Cold agitated versus room-temperature storage of human platelet concentrates: metabolites at day 7

Matched units from pooled buffy-coat platelet concentrates in plasma were stored for 7 days, either refrigerated at 4 °C on an agitator or at the standard 22 °C with agitation. The whole concentrate, including plasma, was extracted and measured by negative-ion LC-MS. The comparison asks how storage temperature shapes the metabolic ageing of platelets.

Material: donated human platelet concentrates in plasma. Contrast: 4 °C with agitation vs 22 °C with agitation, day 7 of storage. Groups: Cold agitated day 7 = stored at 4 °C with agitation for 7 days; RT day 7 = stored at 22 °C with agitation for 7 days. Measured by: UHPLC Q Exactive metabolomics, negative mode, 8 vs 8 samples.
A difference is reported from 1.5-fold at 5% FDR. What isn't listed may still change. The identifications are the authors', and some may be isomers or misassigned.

Of 68 compounds compared, 5 were higher and 2 lower in “Cold agitated day 7” than in “RT day 7”.

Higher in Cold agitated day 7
name	factor	consistent_replicates	q
Butyric acid	2.1-fold	8/8	3e-07
N-Acetylneuraminic acid	1.9-fold	8/8	0.0003
Inosine	1.9-fold	8/8	5e-08
5,6-Dihydrothymine	1.9-fold	8/8	1e-06
Ribose 1-phosphate	1.6-fold	8/8	0.0005

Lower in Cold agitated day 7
name	factor	consistent_replicates	q
2-Oxoglutaric acid	2.3-fold	8/8	2e-07
Caprylic acid	1.6-fold	8/8	0.02

Inosine, ribose 1-phosphate and 5,6-dihydrothymine, which are products of nucleoside and pyrimidine breakdown, are higher in the cold units. N-acetylneuraminic (sialic) acid and butyric acid are also higher. 2-Oxoglutarate, an intermediate of amino-acid catabolism, is 2.3-fold lower in the cold, and caprylic acid is 1.6-fold lower.